ugp2b – UTP--glucose-1-phosphate uridylyltransferase, Danio rerio [F1QDY2]

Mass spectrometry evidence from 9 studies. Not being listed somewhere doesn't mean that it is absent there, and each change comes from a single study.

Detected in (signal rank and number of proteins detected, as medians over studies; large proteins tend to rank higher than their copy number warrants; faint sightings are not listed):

  gut	rank 78 of 480 (1 study)
  larval trunk	rank 660 of 5700 (1 study)
  embryo	rank 590 of 3800 (3 studies, 520 to 2800)
  PAC2 cells	rank 810 of 6400 (1 study)
  sperm	rank 1500 of 4700 (1 study)
  ventricle	rank 2000 of 5000 (1 study)
  endothelial cells	rank 1300 of 2000 (1 study)
  atrium	rank 2300 of 5300 (1 study)